== CMP (entries 1 to 207 of 414) ==

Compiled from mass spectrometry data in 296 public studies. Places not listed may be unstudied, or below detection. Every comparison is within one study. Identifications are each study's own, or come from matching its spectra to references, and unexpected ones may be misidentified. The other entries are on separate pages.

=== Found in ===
liver (Mus musculus) | 22 studies
infected red blood cells (Plasmodium falciparum with Homo sapiens) | 12 studies
kidney (Mus musculus) | 9 studies
heart (Mus musculus) | 9 studies
blood serum (Mus musculus) | 8 studies
K562 cells (Homo sapiens) | 7 studies
lung (Mus musculus) | 7 studies
blood plasma (Mus musculus) | 6 studies
cecal contents (Mus musculus) | 6 studies
bone marrow-derived macrophages (Mus musculus) | 6 studies
brain (Mus musculus) | 5 studies
cultured cells (Escherichia coli) | 4 studies
liver (Homo sapiens) | 4 studies
blood plasma (Homo sapiens) | 4 studies
feces (Mus musculus) | 4 studies
spleen (Mus musculus) | 4 studies
hippocampus (Mus musculus) | 4 studies
hippocampus (Rattus norvegicus) | 4 studies
liver (Rattus norvegicus) | 4 studies
cultured cells (Saccharomyces cerevisiae) | 4 studies
A549 cells (Homo sapiens) | 3 studies
feces (Homo sapiens) | 3 studies
HEK293 cells (Homo sapiens) | 3 studies
CD8+ T cells (Mus musculus) | 3 studies
cecum (Mus musculus) | 3 studies
cultured cells (Synechococcus elongatus) | 3 studies
skeletal muscle (Bos taurus) | 2 studies
larva (Danio rerio) | 2 studies
liver (Danio rerio) | 2 studies
whole body (Drosophila melanogaster) | 2 studies
head (Drosophila melanogaster) | 2 studies
prostate cancer cell lines (Homo sapiens) | 2 studies
stomach cancer cell lines (Homo sapiens) | 2 studies
thyroid cancer cells (Homo sapiens) | 2 studies
urinary tract cancer cells (Homo sapiens) | 2 studies
pancreas (Homo sapiens) | 2 studies
induced neurons (Homo sapiens) | 2 studies
breast milk (Homo sapiens) | 2 studies
PC-3 cells (Homo sapiens) | 2 studies
xenograft tumor (Homo sapiens with Mus musculus) | 2 studies
U2OS cells (Homo sapiens) | 2 studies
blood (Homo sapiens) | 2 studies
SEM cells (Homo sapiens) | 2 studies
MDA-MB-231 cells (Homo sapiens) | 2 studies
bone marrow (Mus musculus) | 2 studies
RAW264.7 cells (Mus musculus) | 2 studies
quadriceps muscle (Mus musculus) | 2 studies
skeletal muscle (Mus musculus) | 2 studies
CD4+ T cells (Mus musculus) | 2 studies
macrophages (Mus musculus) | 2 studies
cerebral cortex (Mus musculus) | 2 studies
retina (Mus musculus) | 2 studies
colon contents (Mus musculus) | 2 studies
frontal cortex (Mus musculus) | 2 studies
cortex (Mus musculus) | 2 studies
gastrocnemius muscle (Mus musculus) | 2 studies
heart (Rattus norvegicus) | 2 studies
right ventricle (Rattus norvegicus) | 2 studies
lung (Rattus norvegicus) | 2 studies
cultured cells (Salmonella enterica) | 2 studies
cultured cells (Acinetobacter johnsonii) | 1 study
cultured cells (Acinetobacter radioresistens) | 1 study
eggs (Aedes albopictus) | 1 study
whole animal (Aphaenogaster picea) | 1 study
merozoites (Babesia divergens) | 1 study
cultured cells (Bacillus subtilis) | 1 study
whole animal (Caenorhabditis elegans) | 1 study
L1 larva (Caenorhabditis elegans) | 1 study
cultured cells (Candida albicans) | 1 study
MDCK cells (Canis lupus familiaris) | 1 study
milk (Capra hircus) | 1 study
edible part (Capsicum annuum) | 1 study
CHO cells (Cricetulus griseus) | 1 study
brain (Danio rerio) | 1 study
eye (Danio rerio) | 1 study
fin (Danio rerio) | 1 study
heart (Danio rerio) | 1 study
intestine (Danio rerio) | 1 study
muscle (Danio rerio) | 1 study
blood serum (Danio rerio) | 1 study
whole body (Drosophila pseudoobscura) | 1 study
whole body (Drosophila sechellia) | 1 study
whole body (Drosophila simulans) | 1 study
edible part (Fragaria x ananassa) | 1 study
autonomic ganglia cancer cell lines (Homo sapiens) | 1 study
biliary tract cancer cell lines (Homo sapiens) | 1 study
bone cancer cell lines (Homo sapiens) | 1 study
breast cancer cell lines (Homo sapiens) | 1 study
central nervous system cancer cell lines (Homo sapiens) | 1 study
endometrium cancer cell lines (Homo sapiens) | 1 study
haematopoietic and lymphoid cancer cell lines (Homo sapiens) | 1 study
kidney cancer cell lines (Homo sapiens) | 1 study
large intestine cancer cell lines (Homo sapiens) | 1 study
liver cancer cell lines (Homo sapiens) | 1 study
lung cancer cell lines (Homo sapiens) | 1 study
esophagus cancer cell lines (Homo sapiens) | 1 study
ovary cancer cell lines (Homo sapiens) | 1 study
pancreas cancer cell lines (Homo sapiens) | 1 study
pleura cancer cell lines (Homo sapiens) | 1 study
salivary gland cancer cell lines (Homo sapiens) | 1 study
skin cancer cell lines (Homo sapiens) | 1 study
soft tissue cancer cell lines (Homo sapiens) | 1 study
upper aerodigestive tract cancer cell lines (Homo sapiens) | 1 study
MDA-MB-468 cells (Homo sapiens) | 1 study
scalp (Homo sapiens) | 1 study
glioblastoma stem cells (Homo sapiens) | 1 study
AML cell lines (Homo sapiens) | 1 study
HL-60 cells (Homo sapiens) | 1 study
melanoma cells (Homo sapiens) | 1 study
prostate (Homo sapiens) | 1 study
HT-29 cells (Homo sapiens) | 1 study
osteosarcoma cell lines (Homo sapiens) | 1 study
ovarian cancer cell lines (Homo sapiens) | 1 study
pancreatic cancer cell lines (Homo sapiens) | 1 study
soft tissue sarcoma cells (Homo sapiens) | 1 study
upper aerodigestive cancer cells (Homo sapiens) | 1 study
HTR-8/SVneo cells (Homo sapiens) | 1 study
fibroblasts (Homo sapiens) | 1 study
MCF7 cells (Homo sapiens) | 1 study
NCI/ADR-RES cells (Homo sapiens) | 1 study
8988T cells (Homo sapiens) | 1 study
blood platelets (Homo sapiens) | 1 study
urine (Homo sapiens) | 1 study
HaCaT cells (Homo sapiens) | 1 study
HK-2 cells (Homo sapiens) | 1 study
786-O cells (Homo sapiens) | 1 study
786-M1A cells (Homo sapiens) | 1 study
786-M2A cells (Homo sapiens) | 1 study
brain organoids (Homo sapiens) | 1 study
BT-474 cells (Homo sapiens) | 1 study
midbrain organoids (Homo sapiens) | 1 study
neutrophils (Homo sapiens) | 1 study
thyroid (Homo sapiens) | 1 study
fallopian tube epithelial cells (Homo sapiens) | 1 study
ovarian cancer cells (Homo sapiens) | 1 study
UOK262 cells (Homo sapiens) | 1 study
A375 cells (Homo sapiens) | 1 study
left ventricle (Homo sapiens) | 1 study
A549 cells (Homo sapiens with Rickettsia parkeri) | 1 study
ICC21 cells (Homo sapiens) | 1 study
prostate tumor xenograft (Homo sapiens with Mus musculus) | 1 study
blood serum (Homo sapiens) | 1 study
multiple myeloma cells (Homo sapiens) | 1 study
peripheral blood mononuclear cells (Homo sapiens) | 1 study
tumor-associated myeloid cells (Homo sapiens) | 1 study
esophagus (Homo sapiens) | 1 study
rectal tumor (Homo sapiens) | 1 study
KURAMOCHI cells (Homo sapiens) | 1 study
cortical organoids (Homo sapiens) | 1 study
pulmonary artery smooth muscle cells (Homo sapiens) | 1 study
MDA-MB-453 cells (Homo sapiens) | 1 study
lymphoblastoid cells (Homo sapiens) | 1 study
iPSC-derived cardiomyocytes (Homo sapiens) | 1 study
lung tumor (Homo sapiens) | 1 study
MIA PaCa-2 cells (Homo sapiens) | 1 study
red blood cells (Homo sapiens with Plasmodium falciparum) | 1 study
CAR-T cells (Homo sapiens) | 1 study
CAL-51 cells (Homo sapiens) | 1 study
platelets (Homo sapiens) | 1 study
red blood cells (Homo sapiens) | 1 study
red blood cells (Homo sapiens with Babesia divergens) | 1 study
IMR-90 cells (Homo sapiens) | 1 study
H1299 cells (Homo sapiens) | 1 study
A-498 cells (Homo sapiens) | 1 study
UMRC-2 cells (Homo sapiens) | 1 study
UMRC-6 cells (Homo sapiens) | 1 study
clear cell renal cell carcinoma (Homo sapiens) | 1 study
kidney (Homo sapiens) | 1 study
cerebral cortex (Homo sapiens) | 1 study
lymphoblastoid cell lines (Homo sapiens) | 1 study
iPSC-derived forebrain neurons (Homo sapiens) | 1 study
143B cells (Homo sapiens) | 1 study
143B cells (Homo sapiens with Saccharomyces cerevisiae) | 1 study
NALM-6 cells (Homo sapiens) | 1 study
REH cells (Homo sapiens) | 1 study
SEM cells from CNS (Homo sapiens) | 1 study
glioma stem cells (Homo sapiens) | 1 study
edible part (Lactuca sativa) | 1 study
cecal contents (Mesocricetus auratus) | 1 study
hindbrain (Mus musculus) | 1 study
induced pluripotent stem cells (Mus musculus) | 1 study
embryonic stem cells (Mus musculus) | 1 study
feces (Mus musculus with Bacteroides acidifaciens) | 1 study
feces (Mus musculus with Clostridia) | 1 study
feces (Mus musculus with Escherichia coli) | 1 study
RAW264.7 cells (Mus musculus with murine norovirus 1) | 1 study
cecal contents (Mus musculus with Clostridioides difficile) | 1 study
tumor interstitial fluid (Mus musculus) | 1 study
small intestine contents (Mus musculus) | 1 study
soft tissue sarcoma (Mus musculus) | 1 study
podocytes (Mus musculus) | 1 study
heart ventricle (Mus musculus) | 1 study
brown adipose tissue (Mus musculus) | 1 study
macrophages (Mus musculus with Homo sapiens) | 1 study
stress erythroid progenitors (Mus musculus) | 1 study
red blood cells (Mus musculus) | 1 study
duodenum (Mus musculus) | 1 study
skeletal muscle (tibialis anterior) (Mus musculus) | 1 study
skeletal muscle (upper arm) (Mus musculus) | 1 study
4T1 cells (Mus musculus) | 1 study
cecum (Mus musculus with Escherichia coli) | 1 study
hematopoietic stem and progenitor cells (Mus musculus) | 1 study
tumor-infiltrating neutrophils (Mus musculus) | 1 study
cecum (Mus musculus with microbial community) | 1 study
intestinal epithelial cells (Mus musculus) | 1 study
Fh1fl/fl cells (Mus musculus) | 1 study
Fh1-/- cells (Mus musculus) | 1 study